A0A287JES9 – Adenosylhomocysteinase in Hordeum vulgare

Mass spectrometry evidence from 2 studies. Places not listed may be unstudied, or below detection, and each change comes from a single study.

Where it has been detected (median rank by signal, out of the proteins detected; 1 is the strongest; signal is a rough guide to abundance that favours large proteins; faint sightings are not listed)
  root — rank 3 of 1900 (1 study)
  shoot — rank 13 of 1800 (1 study)
  root tip — rank 34 of 3900 (1 study)

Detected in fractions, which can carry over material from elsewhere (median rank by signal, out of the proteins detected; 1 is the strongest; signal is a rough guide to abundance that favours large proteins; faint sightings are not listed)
  root tip, chromosomes — rank 72 of 3400 (1 study)
  root tip, chromosome-depleted fraction — rank 190 of 4200 (1 study)